**Small ribosomal subunit protein uS10c (rps10) in Phaeodactylum tricornutum**

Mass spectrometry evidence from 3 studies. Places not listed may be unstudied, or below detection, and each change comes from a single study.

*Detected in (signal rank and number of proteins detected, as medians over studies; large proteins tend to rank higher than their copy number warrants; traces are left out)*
• cultured cells — #660 of 3800 (3 studies, 520 to 2300)
• cultured cells (Phaeodactylum tricornutum with Rhodophyticola sp.) — #2000 of 4600 (1 study)
• cultured cells (Phaeodactylum tricornutum with Marinobacter sp.) — #2200 of 4300 (1 study)